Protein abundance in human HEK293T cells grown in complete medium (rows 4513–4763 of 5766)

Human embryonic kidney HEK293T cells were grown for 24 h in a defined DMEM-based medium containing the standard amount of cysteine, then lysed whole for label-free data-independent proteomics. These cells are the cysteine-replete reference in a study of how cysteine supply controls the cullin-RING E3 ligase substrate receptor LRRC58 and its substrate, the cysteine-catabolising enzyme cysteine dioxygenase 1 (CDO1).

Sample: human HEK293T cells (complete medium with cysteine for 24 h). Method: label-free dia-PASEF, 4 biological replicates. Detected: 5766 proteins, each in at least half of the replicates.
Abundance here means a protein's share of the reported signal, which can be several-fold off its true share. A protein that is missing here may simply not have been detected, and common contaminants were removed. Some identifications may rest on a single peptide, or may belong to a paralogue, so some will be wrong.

Rank	Gene	Abundance (ppm)	Seen in
4513	INO80B	10	4/4
4514	ITGAV	10	4/4
4515	MTCH2	10	4/4
4516	VIPAS39	10	4/4
4517	AKAP5	10	4/4
4518	ATE1	10	3/4
4519	MYEF2	10	4/4
4520	DHCR24	10	4/4
4521	RECQL	10	4/4
4522	HOXC11	10	4/4
4523	PMAIP1	10	4/4
4524	POLR3C	10	4/4
4525	HIKESHI	10	4/4
4526	GCA	10	4/4
4527	HOXA11	10	4/4
4528	PTPRJ	9.9	4/4
4529	ANXA4	9.9	4/4
4530	RIPK2	9.9	4/4
4531	TTC27	9.9	3/4
4532	ZNF687	9.9	4/4
4533	CWC22	9.9	4/4
4534	QDPR	9.9	4/4
4535	GALNS	9.9	4/4
4536	PRPF18	9.9	4/4
4537	DERL1	9.9	4/4
4538	WDR62	9.9	4/4
4539	TOLLIP	9.9	4/4
4540	MCC	9.9	4/4
4541	DYNLT1	9.9	4/4
4542	NAGPA	9.9	4/4
4543	SHARPIN	9.9	4/4
4544	ZNF141	9.9	4/4
4545	USP19	9.9	4/4
4546	UQCC3	9.9	4/4
4547	KXD1	9.9	4/4
4548	ZNHIT1	9.8	3/4
4549	RPP30	9.8	4/4
4550	SYNE1	9.8	4/4
4551	ARFGEF1	9.8	4/4
4552	ATG16L1	9.8	4/4
4553	OPA1	9.8	4/4
4554	HIBCH	9.8	4/4
4555	KIAA1549	9.8	4/4
4556	CCZ1B/CCZ1	9.7	4/4
4557	UNC119B	9.7	4/4
4558	CREM	9.7	4/4
4559	RABGGTA	9.7	4/4
4560	RER1	9.7	4/4
4561	VPS4B	9.7	4/4
4562	JAKMIP1	9.7	3/4
4563	YEATS4	9.7	4/4
4564	SLC39A1	9.7	4/4
4565	HDHD5	9.7	4/4
4566	COPS7A	9.6	4/4
4567	FUCA1	9.6	4/4
4568	TRMT1	9.6	4/4
4569	TP53I3	9.6	4/4
4570	MSI1	9.6	4/4
4571	MBIP	9.6	4/4
4572	NIPSNAP1	9.6	4/4
4573	ZFP90	9.6	4/4
4574	TTC5	9.5	4/4
4575	LYPLAL1	9.5	4/4
4576	OTUD7B	9.5	4/4
4577	SPATA24	9.5	3/4
4578	LDAF1	9.5	4/4
4579	RNASEH2B	9.5	3/4
4580	LRWD1	9.5	4/4
4581	ALG8	9.5	4/4
4582	AFG3L2	9.5	4/4
4583	KYAT3	9.5	4/4
4584	ZNF592	9.5	4/4
4585	SLC25A11	9.5	4/4
4586	PLPP3	9.5	4/4
4587	RECQL4	9.5	4/4
4588	CWF19L1	9.5	4/4
4589	ERLEC1	9.5	3/4
4590	MRPS25	9.4	4/4
4591	SCRN2	9.4	4/4
4592	HINT3	9.4	4/4
4593	FRYL	9.4	4/4
4594	BTAF1	9.4	4/4
4595	ITPK1	9.4	4/4
4596	FRS2	9.4	4/4
4597	TCP11L1	9.4	4/4
4598	MOCS2	9.4	4/4
4599	PHF12	9.4	4/4
4600	BTBD8	9.4	4/4
4601	KRBA1	9.3	3/4
4602	PSMG2	9.3	4/4
4603	SELENOH	9.3	4/4
4604	ZIC5	9.3	4/4
4605	ULBP3	9.3	4/4
4606	IER3IP1	9.3	4/4
4607	YIPF5	9.3	4/4
4608	NUDCD1	9.3	4/4
4609	TCF4	9.3	4/4
4610	CAVIN1	9.3	4/4
4611	LTBP4	9.3	4/4
4612	ULBP2	9.3	4/4
4613	ZNF502	9.2	4/4
4614	AP1S1	9.2	4/4
4615	HOXC10	9.2	2/4
4616	DLX2/DLX5	9.2	3/4
4617	MRPL38	9.2	4/4
4618	OSBPL9	9.2	4/4
4619	MCRIP2	9.2	4/4
4620	PKN1	9.2	4/4
4621	CECR2	9.2	4/4
4622	GNAQ	9.1	3/4
4623	LSS	9.1	4/4
4624	EED	9.1	4/4
4625	IGSF8	9.1	4/4
4626	DYNLT3	9.1	4/4
4627	ADO	9.1	4/4
4628	RBM19	9.1	4/4
4629	ETAA1	9.1	4/4
4630	ANKRD26	9.1	4/4
4631	GNE	9.1	4/4
4632	CSPG4	9.1	4/4
4633	ELP3	9.1	4/4
4634	MTMR4	9.1	4/4
4635	ZNHIT2	9.1	4/4
4636	SHB	9.1	4/4
4637	HS2ST1	9.1	3/4
4638	SECISBP2L	9.1	2/4
4639	PPAN	9.1	4/4
4640	NR2C1	9	4/4
4641	LACTB2	9	4/4
4642	TUBGCP2	9	4/4
4643	NSA2	9	4/4
4644	SPATS2	9	4/4
4645	HMGN2	9	2/4
4646	CBX4	9	4/4
4647	CAND2	9	4/4
4648	SH3GLB2	9	4/4
4649	LRCH3	9	4/4
4650	GGT7	9	4/4
4651	CUTC	9	4/4
4652	ACO1	9	4/4
4653	ITGB3BP	9	3/4
4654	FYTTD1	8.9	4/4
4655	DCTD	8.9	4/4
4656	CYFIP1	8.9	4/4
4657	THAP11	8.9	4/4
4658	SH3BP5L	8.9	4/4
4659	ATG7	8.9	4/4
4660	TRMT6	8.9	4/4
4661	MAP2K4	8.9	4/4
4662	ERGIC1	8.9	4/4
4663	MYO1C	8.9	4/4
4664	UTP15	8.9	4/4
4665	PKP2	8.9	4/4
4666	PTP4A1	8.9	4/4
4667	ADPGK	8.9	4/4
4668	VMA22	8.9	3/4
4669	OSER1	8.9	4/4
4670	C2orf74	8.9	4/4
4671	NCK2	8.9	4/4
4672	SDCCAG8	8.8	4/4
4673	DUSP9	8.8	4/4
4674	NCAPD3	8.8	4/4
4675	ZFPL1	8.8	4/4
4676	GLYR1	8.8	4/4
4677	BUD31	8.8	4/4
4678	LPCAT1	8.8	4/4
4679	AAR2	8.8	4/4
4680	HLTF	8.8	4/4
4681	CALB1	8.8	3/4
4682	DDR2	8.8	4/4
4683	ERBB2	8.8	4/4
4684	ACAP2	8.7	4/4
4685	TROAP	8.7	4/4
4686	FAM171A1	8.7	4/4
4687	UBXN2B	8.7	4/4
4688	QTRT2	8.7	4/4
4689	RPS6KA3	8.7	4/4
4690	SOX5	8.7	4/4
4691	MIS12	8.7	4/4
4692	VAC14	8.7	4/4
4693	LANCL2	8.7	4/4
4694	VPS37A	8.7	4/4
4695	MVD	8.7	4/4
4696	DNMT3A	8.7	4/4
4697	ELP5	8.7	4/4
4698	HDAC5	8.7	3/4
4699	MVK	8.7	4/4
4700	RNF4	8.6	4/4
4701	FANCD2	8.6	4/4
4702	RFXANK	8.6	3/4
4703	CLIP2	8.5	4/4
4704	SDK2	8.5	4/4
4705	GALNT1	8.5	4/4
4706	CDC23	8.5	4/4
4707	ITPKC	8.5	4/4
4708	EYA4	8.5	4/4
4709	SLC25A4	8.5	4/4
4710	ID2	8.5	4/4
4711	ZNF688	8.5	2/4
4712	ME1	8.5	4/4
4713	GCLC	8.5	4/4
4714	GMPR2	8.4	4/4
4715	GTF3C5	8.4	4/4
4716	DNM3	8.4	3/4
4717	TBKBP1	8.4	4/4
4718	FAM117A	8.4	4/4
4719	ARPC1B	8.4	4/4
4720	CPPED1	8.4	4/4
4721	FCHO2	8.4	4/4
4722	RAD51C	8.4	4/4
4723	SLC7A3	8.4	4/4
4724	FUCA2	8.4	4/4
4725	SLC12A9	8.4	4/4
4726	LARP7	8.4	4/4
4727	TBL1X	8.4	4/4
4728	AEBP2	8.4	4/4
4729	STAT5B	8.4	4/4
4730	PPP1R13L	8.4	4/4
4731	SMAP1	8.4	4/4
4732	SMYD5	8.4	4/4
4733	ENPP1	8.4	4/4
4734	FAM120B	8.3	3/4
4735	PTER	8.3	4/4
4736	YEATS2	8.3	4/4
4737	TAOK1	8.3	3/4
4738	ZNF646	8.3	4/4
4739	AUNIP	8.3	4/4
4740	RABGEF1	8.3	4/4
4741	TSPAN13	8.3	4/4
4742	C17orf75	8.3	4/4
4743	MMADHC	8.3	4/4
4744	NDUFV1	8.3	4/4
4745	SESN2	8.3	3/4
4746	PIGS	8.3	4/4
4747	METTL1	8.3	4/4
4748	YPEL5	8.3	4/4
4749	RFT1	8.3	4/4
4750	DPM1	8.3	4/4
4751	ALDH5A1	8.3	4/4
4752	TRAPPC8	8.3	4/4
4753	GMPPB	8.2	4/4
4754	PSMG3	8.2	4/4
4755	SMC6	8.2	4/4
4756	NDUFB9	8.2	4/4
4757	POGLUT2	8.2	4/4
4758	FLT1	8.2	4/4
4759	CEP68	8.2	4/4
4760	RNF10	8.2	4/4
4761	DHX40	8.2	4/4
4762	KDM1A	8.2	4/4
4763	ZBTB33	8.2	4/4